Amino acids and biogenic amines detected in human pluripotent stem cell-derived lung progenitor cells

Human pluripotent stem cells, including wild-type lines and lines lacking surfactant protein B (SFTPB), were differentiated stepwise through definitive endoderm and anterior foregut endoderm into lung progenitor cells. The progenitors were identified by flow cytometry for the surface marker carboxypeptidase M (CPM). Cell pellets were analysed with a commercial targeted LC-MS/MS kit covering a fixed panel of amino acids and biogenic amines.

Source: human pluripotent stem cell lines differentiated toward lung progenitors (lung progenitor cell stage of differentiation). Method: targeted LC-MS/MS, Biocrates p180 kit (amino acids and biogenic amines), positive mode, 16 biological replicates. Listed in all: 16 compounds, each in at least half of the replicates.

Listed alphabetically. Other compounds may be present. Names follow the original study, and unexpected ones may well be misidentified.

| metabolite | seen in |
| --- | --- |
| Arginine | 15/16 |
| Asparagine | 8/16 |
| Creatinine | 16/16 |
| Glutamic acid | 12/16 |
| Glutamine | 14/16 |
| Isoleucine | 14/16 |
| Leucine | 10/16 |
| Lysine | 15/16 |
| Methionine | 12/16 |
| Phenylalanine | 16/16 |
| Proline | 16/16 |
| Putrescine | 8/16 |
| Threonine | 16/16 |
| Tryptophan | 16/16 |
| Tyrosine | 16/16 |
| Valine | 8/16 |

The detected set consists mainly of proteinogenic amino acids, together with creatinine and the polyamine putrescine. The replicates are repeated differentiations of a few cell lines, not independent individuals.